**POM121C (Uncharacterized protein) in Sus scrofa [ENSSSCP00000008229]**

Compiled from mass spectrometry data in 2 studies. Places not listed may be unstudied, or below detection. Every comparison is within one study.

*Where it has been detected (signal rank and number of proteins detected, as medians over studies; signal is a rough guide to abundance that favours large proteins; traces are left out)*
• left atrium — rank 3300 of 5200 (1 study)
• right ventricle — rank 3400 of 5000 (1 study)
• left ventricle — rank 3400 of 5000 (1 study)
• right atrium — rank 3500 of 5200 (1 study)
• pancreas — rank 4100 of 6000 (1 study)